Khk (RE49431p), Drosophila melanogaster

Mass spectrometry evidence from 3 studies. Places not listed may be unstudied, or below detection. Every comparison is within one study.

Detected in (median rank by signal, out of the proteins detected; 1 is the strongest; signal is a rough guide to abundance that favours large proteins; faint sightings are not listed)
- prepupa | no. 3700 of 6900 (1 study)

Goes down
- dissected guts of adult female Drosophila melanogaster | P. entomophila infection (16 h) vs uninfected | 2.3× (n=5)

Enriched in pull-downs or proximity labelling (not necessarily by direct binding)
- NeutrAvidin pull-downs of biotinylated proteins from fat body of Drosophila melanogaster larvae 6 h after wing imaginal disc ablation | cytosolic V5-TurboID vs lacZ without TurboID | quantified only in cytosolic V5-TurboID (n=3)
- NeutrAvidin pull-downs of biotinylated proteins from fat body of non-ablated Drosophila melanogaster larvae, sampled at the 0 h time point | cytosolic V5-TurboID vs lacZ without TurboID | quantified only in cytosolic V5-TurboID (n=3)